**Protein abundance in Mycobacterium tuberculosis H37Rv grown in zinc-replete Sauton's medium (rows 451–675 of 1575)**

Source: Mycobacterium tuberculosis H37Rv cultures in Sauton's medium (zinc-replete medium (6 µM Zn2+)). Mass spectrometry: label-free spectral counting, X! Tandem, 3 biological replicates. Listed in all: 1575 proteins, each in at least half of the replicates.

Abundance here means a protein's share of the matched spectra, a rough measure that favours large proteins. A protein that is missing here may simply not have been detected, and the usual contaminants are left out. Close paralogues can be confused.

- pnp (Polyribonucleotide nucleotidyltransferase)  640 ppm
- nuoB (NADH-quinone oxidoreductase subunit B)  630 ppm
- rplU (Large ribosomal subunit protein bL21)  630 ppm
- pknG (Serine/threonine-protein kinase PknG)  630 ppm
- Rv2613c (AP-4-A phosphorylase)  630 ppm
- mpt53 (Soluble secreted antigen MPT53)  630 ppm
- Rv0068 (Probable oxidoreductase)  630 ppm
- nusA (Transcription termination/antitermination protein NusA)  630 ppm
- ppgK (Polyphosphate glucokinase)  630 ppm
- Rv2927c (Uncharacterized protein Rv2927c)  620 ppm
- qor (Probable quinone reductase Qor (NADPH:quinone reductase) (Zeta-crystallin homolog protein))  620 ppm
- mce1A (Mce-family protein Mce1A)  610 ppm
- Rv3143 (Uncharacterized response regulatory protein Rv3143)  610 ppm
- aldC (Putative succinate-semialdehyde dehydrogenase [NADP(+)] 2)  610 ppm
- lpdB (Probable oxidoreductase)  610 ppm
- Rv1533 (Putative monooxygenase Rv1533)  610 ppm
- Rv1220c (Probable O-methyltransferase Rv1220c)  610 ppm
- Rv2090 (5'-3' exonuclease)  610 ppm
- thiE (Thiamine-phosphate synthase)  600 ppm
- vapB45 (Putative antitoxin VapB45)  600 ppm
- espK (ESX-1 secretion-associated protein EspK)  600 ppm
- vapB10 (Putative antitoxin VapB10)  600 ppm
- Rv0738 (Uncharacterized protein Rv0738)  600 ppm
- manA (mannose-6-phosphate isomerase)  590 ppm
- bcp (Putative peroxiredoxin Rv2521)  590 ppm
- Rv1152 (HTH-type transcriptional regulator Rv1152)  590 ppm
- Rv3863 (FHA domain-containing protein)  590 ppm
- AL123456.3_prot_CCP43646.1_381  590 ppm
- Rv1920 (Probable membrane protein)  590 ppm
- Rv2536 (Probable conserved transmembrane protein)  590 ppm
- nadC (Nicotinate-nucleotide pyrophosphorylase [carboxylating])  590 ppm
- Rv3633 (Uncharacterized protein Rv3633)  590 ppm
- pstS2 (Phosphate-binding protein PstS 2)  590 ppm
- Rv0634c (Possible glyoxalase II (Hydroxyacylglutathione hydrolase) (GLX II))  590 ppm
- mycP1 (Mycosin-1)  590 ppm
- nadA (Quinolinate synthase)  580 ppm
- mkl (Probable ribonucleotide transport ATP-binding protein mkl)  580 ppm
- Rv2258c (S-adenosylmethionine-dependent methyltransferase Rv2258c)  580 ppm
- Rv2406c (Conserved protein)  580 ppm
- Rv3520c (Putative coenzyme F420-dependent oxidoreductase Rv3520c)  580 ppm
- fadB4 (Probable NADPH quinone oxidoreductase FadB4 (NADPH:quinone reductase) (Zeta-crystallin))  570 ppm
- AL123456.3_prot_CCP42747.1_13  570 ppm
- adhB (Alcohol dehydrogenase B)  570 ppm
- leuA (2-isopropylmalate synthase)  570 ppm
- hisC (Histidinol-phosphate aminotransferase)  570 ppm
- trxB1 (Thioredoxin)  560 ppm
- fecB (Probable FEIII-dicitrate-binding periplasmic lipoprotein FecB)  560 ppm
- Rv3099c (Conserved protein)  560 ppm
- Rv2054 (Conserved protein)  560 ppm
- AL123456.3_prot_CCP45202.1_1093  560 ppm
- Rv3767c (Putative S-adenosyl-L-methionine-dependent methyltransferase Rv3767c)  560 ppm
- ribH (6,7-dimethyl-8-ribityllumazine synthase)  560 ppm
- Rv2135c (Conserved protein)  560 ppm
- dop (Pup deamidase/depupylase)  560 ppm
- Rv1097c (Probable membrane glycine and proline rich protein)  550 ppm
- ung (Uracil-DNA glycosylase)  550 ppm
- Rv0526 (Possible thioredoxin protein (Thiol-disulfide interchange protein))  550 ppm
- Rv0525 (Uncharacterized protein Rv0525)  550 ppm
- folC (Dihydrofolate synthase/folylpolyglutamate synthase)  550 ppm
- Rv1269c (Protein Rv1269c)  550 ppm
- ilvB1 (Acetolactate synthase large subunit IlvB1)  550 ppm
- tal (Transaldolase)  550 ppm
- Rv2765 (Probable alanine rich hydrolase)  550 ppm
- mprA (Response regulator MprA)  550 ppm
- rplD (Large ribosomal subunit protein uL4)  550 ppm
- Rv2280 (Uncharacterized FAD-linked oxidoreductase Rv2280)  550 ppm
- Rv0813c (Peroxynitrite isomerase 2)  550 ppm
- rpsM (Small ribosomal subunit protein uS13)  550 ppm
- glmU (Bifunctional protein GlmU)  550 ppm
- bkdA (3-methyl-2-oxobutanoate dehydrogenase subunit alpha)  540 ppm
- Rv1637c (Conserved protein)  540 ppm
- argC (N-acetyl-gamma-glutamyl-phosphate reductase)  540 ppm
- Rv0474 (Uncharacterized HTH-type transcriptional regulator Rv0474)  540 ppm
- Rv3835 (Uncharacterized membrane protein Rv3835)  540 ppm
- Rv1885c (Secreted chorismate mutase)  530 ppm
- fadD36 (Probable fatty-acid-CoA ligase FadD36 (Fatty-acid-CoA synthetase) (Fatty-acid-CoA synthase))  530 ppm
- Rv0227c (Probable conserved membrane protein)  530 ppm
- hsaD (4,5:9,10-diseco-3-hydroxy-5,9,17-trioxoandrosta-1(10),2-diene-4-oate hydrolase)  530 ppm
- Rv1593c (Conserved protein)  530 ppm
- Rv3368c (Possible oxidoreductase)  530 ppm
- Rv0818 (Transcriptional regulatory protein)  530 ppm
- mscR (S-nitrosomycothiol reductase MscR)  530 ppm
- cwsA (Cell wall synthesis protein CwsA)  530 ppm
- mycP2 (Mycosin-2)  530 ppm
- Rv3200c (Possible transmembrane cation transporter)  530 ppm
- Rv1476 (Membrane protein Rv1476)  530 ppm
- Rv0958 (Possible magnesium chelatase)  530 ppm
- Rv0686 (Probable membrane protein)  530 ppm
- Rv0807 (Bacterial SCP orthologue domain-containing protein)  520 ppm
- secD (Protein translocase subunit SecD)  520 ppm
- mycP3 (Mycosin-3)  520 ppm
- metC (Probable O-acetylhomoserine sulfhydrylase MetC (Homocysteine synthase) (O-acetylhomoserine (Thiol)-lyase) (OAH sulfhydrylase) (O-acetyl-L-homoserine sulfhydrylase))  520 ppm
- dnaN (Beta sliding clamp)  520 ppm
- Rv0479c (Uncharacterized protein Rv0479c)  520 ppm
- bagA (ATPase BagA)  520 ppm
- menB (1,4-dihydroxy-2-naphthoyl-CoA synthase)  520 ppm
- htm (2-heptyl-1-hydroxyquinolin-4(1H)-one methyltransferase)  520 ppm
- iniB  510 ppm
- rplS (Large ribosomal subunit protein bL19)  510 ppm
- ctaC (Cytochrome c oxidase subunit 2)  510 ppm
- gnd2 (Probable 6-phosphogluconate dehydrogenase,decarboxylating Gnd2)  510 ppm
- rpsT (Small ribosomal subunit protein bS20)  510 ppm
- Rv3485c (Probable short-chain type dehydrogenase/reductase)  510 ppm
- Rv0439c (Probable dehydrogenase/reductase)  510 ppm
- dhmA2 (Haloalkane dehalogenase 2)  510 ppm
- TB22.2 (Esterase Rv3036c)  510 ppm
- Rv1732c (Conserved protein)  510 ppm
- Rv1708 (Uncharacterized protein Rv1708)  510 ppm
- Rv1676 (Uncharacterized protein)  510 ppm
- Rv3399 (Putative S-adenosyl-L-methionine-dependent methyltransferase Rv3399)  510 ppm
- sepF (Cell division protein SepF)  500 ppm
- Rv1159A (Putative pterin-4-alpha-carbinolamine dehydratase)  500 ppm
- Rv2799 (Probable membrane protein)  500 ppm
- Rv2161c (Conserved protein)  500 ppm
- Rv0316 (Possible muconolactone isomerase)  490 ppm
- AL123456.3_prot_CCP42749.1_15  490 ppm
- lppX (Putative phthiocerol dimycocerosate transporter LppX)  490 ppm
- Rv3272 (Probable fatty acyl-CoA transferase Rv3272)  490 ppm
- PPE18 (PPE family protein PPE18)  490 ppm
- lipD (Probable lipase LipD)  490 ppm
- Rv0007 (Uncharacterized protein Rv0007)  490 ppm
- nrdE (Ribonucleoside-diphosphate reductase subunit alpha)  480 ppm
- purS (Phosphoribosylformylglycinamidine synthase subunit PurS)  480 ppm
- lpqI (Beta-hexosaminidase LpqI)  480 ppm
- Rv0504c (UPF0336 protein Rv0504c)  480 ppm
- Rv3015c (Cobalamin-independent methionine synthase MetE C-terminal/archaeal domain-containing protein)  480 ppm
- grcC1 (Nonaprenyl diphosphate synthase)  480 ppm
- hsaA (Flavin-dependent monooxygenase, oxygenase subunit HsaA)  480 ppm
- Rv0426c (Possible transmembrane protein)  480 ppm
- Rv1156 (Conserved protein)  480 ppm
- htpG (Chaperone protein HtpG)  480 ppm
- Rv2749 (Conserved protein)  480 ppm
- dut (Deoxyuridine 5'-triphosphate nucleotidohydrolase)  470 ppm
- Rv3489 (Uncharacterized protein)  470 ppm
- Rv1377c (Transferase)  470 ppm
- fadD15 (Long-chain-fatty-acid--CoA ligase FadD15)  470 ppm
- hsaG (Propanal dehydrogenase (CoA-propanoylating))  470 ppm
- Rv0045c (Esterase Rv0045c)  470 ppm
- Rv1627c (Probable nonspecific lipid-transfer protein)  470 ppm
- msrB (peptide-methionine (R)-S-oxide reductase)  470 ppm
- Rv2680 (Conserved protein)  470 ppm
- Rv0480c (Hydrolase Rv0480c)  470 ppm
- rraA (Putative 4-hydroxy-4-methyl-2-oxoglutarate aldolase)  470 ppm
- Rv1276c (Uncharacterized protein Rv1276c)  460 ppm
- espC (ESX-1 secretion-associated protein EspC)  460 ppm
- mak (Maltokinase)  460 ppm
- Rv1998c (Uncharacterized protein Rv1998c)  460 ppm
- metB (Cystathionine gamma-synthase)  460 ppm
- mpa (Proteasome-associated ATPase)  460 ppm
- Rv3196A (Uncharacterized protein)  460 ppm
- dsbF (Soluble secreted antigen MPT53)  450 ppm
- rimP (Ribosome maturation factor RimP)  450 ppm
- fusA (Elongation factor G)  450 ppm
- nuoG (NADH-quinone oxidoreductase subunit G)  450 ppm
- galE1 (UDP-glucose 4-epimerase)  450 ppm
- gpm2 (Acid phosphatase)  450 ppm
- Rv1404 (Probable transcriptional regulatory protein)  450 ppm
- purQ (Phosphoribosylformylglycinamidine synthase subunit PurQ)  450 ppm
- Rv2699c (dUTPase)  450 ppm
- mca (Mycothiol S-conjugate amidase)  450 ppm
- pks2 (Phthioceranic/hydroxyphthioceranic acid synthase)  450 ppm
- Rv2619c (Conserved protein)  450 ppm
- fabH (Mycobacterial beta-ketoacyl-[acyl-carrier-protein] synthase III)  450 ppm
- tpx (Thiol peroxidase)  440 ppm
- gyrB (DNA gyrase subunit B)  440 ppm
- Rv1513 (Conserved protein)  440 ppm
- TB18.5 (Conserved protein TB18.5)  440 ppm
- pbpA (Peptidoglycan D,D-transpeptidase PbpA)  440 ppm
- Rv3626c (Hydrolase)  440 ppm
- Rv2675c (Methyltransferase domain-containing protein)  440 ppm
- Rv0441c (Uncharacterized protein Rv0441c)  430 ppm
- fadE16 (Possible acyl-CoA dehydrogenase FadE16)  430 ppm
- Rv2564 (Uncharacterized ABC transporter ATP-binding protein Rv2564)  430 ppm
- Rv2668 (Possible exported alanine and valine rich protein)  430 ppm
- espE (ESX-1 secretion-associated protein EspE)  430 ppm
- Rv3295 (Probable transcriptional regulatory protein (Probably TetR-family))  430 ppm
- pstP (Serine/threonine protein phosphatase PstP)  430 ppm
- vapB38  430 ppm
- Rv2525c (Putative peptidoglycan hydrolase Rv2525c)  430 ppm
- atpFH (ATP synthase subunit b-delta)  430 ppm
- espJ (ESX-1 secretion-associated protein EspJ)  430 ppm
- cut2 (Probable carboxylesterase Culp2)  420 ppm
- Rv0547c (Fatty acyl-CoA reductase Rv0547c)  420 ppm
- rpmA (Large ribosomal subunit protein bL27)  420 ppm
- sir (Sulfite reductase [ferredoxin])  420 ppm
- priA (Phosphoribosyl isomerase A)  420 ppm
- adoK (Adenosine kinase)  420 ppm
- pheS (Phenylalanine--tRNA ligase alpha subunit)  420 ppm
- Rv1751 (Probable oxidoreductase)  420 ppm
- cysO (Sulfur carrier protein CysO)  420 ppm
- menF (Putative isochorismate synthase MenF)  420 ppm
- Rv2468c (Uncharacterized protein Rv2468c)  420 ppm
- map-1 (Methionine aminopeptidase 1)  410 ppm
- sugC (Trehalose import ATP-binding protein SugC)  410 ppm
- Rv3226c (Abasic site processing protein)  410 ppm
- Rv0999 (DUF5642 domain-containing protein)  410 ppm
- ychF (Ribosome-binding ATPase YchF)  410 ppm
- rpsR1 (Small ribosomal subunit protein bS18A)  410 ppm
- Rv1422 (Putative gluconeogenesis factor)  410 ppm
- kdc (Alpha-keto-acid decarboxylase)  410 ppm
- Rv0038 (UPF0301 protein Rv0038)  400 ppm
- Rv2688c (Fluoroquinolones export ATP-binding protein Rv2688c)  400 ppm
- Rv3342 (Uncharacterized methyltransferase Rv3342)  400 ppm
- embR (Transcriptional regulatory protein EmbR)  400 ppm
- Rv3194c (endopeptidase La)  400 ppm
- polA (DNA polymerase I)  400 ppm
- Rv1428c (Phospholipid/glycerol acyltransferase domain-containing protein)  400 ppm
- Rv0759c (Uncharacterized HIT-like protein Rv0759c)  400 ppm
- folP1 (Dihydropteroate synthase)  400 ppm
- hemL (Glutamate-1-semialdehyde 2,1-aminomutase)  400 ppm
- gatA (Glutamyl-tRNA(Gln) amidotransferase subunit A)  400 ppm
- xthA (Probable exodeoxyribonuclease III protein XthA (Exonuclease III) (EXO III) (AP endonuclease VI))  390 ppm
- gyrA (DNA gyrase subunit A)  390 ppm
- Rv3755c (Conserved protein)  390 ppm
- nlhH (Carboxylesterase NlhH)  390 ppm
- eccB5 (ESX-5 secretion system ATPase EccB5)  390 ppm
- Rv0923c (Phage-related replication protein)  390 ppm
- pheT (Phenylalanine--tRNA ligase beta subunit)  390 ppm
- chp2 (Diacyltrehalose acyltransferase Chp2)  390 ppm
- Rv1265 (Uncharacterized protein Rv1265)  390 ppm
- fadE7 (Acyl-CoA dehydrogenase FadE7)  390 ppm
- pyrR (Bifunctional protein PyrR)  390 ppm
- guaA (GMP synthase [glutamine-hydrolyzing])  390 ppm
- Rv0654 (Carotenoid cleavage oxygenase)  380 ppm
- Rv1155 (F420H(2)-dependent reductase Rv1155)  380 ppm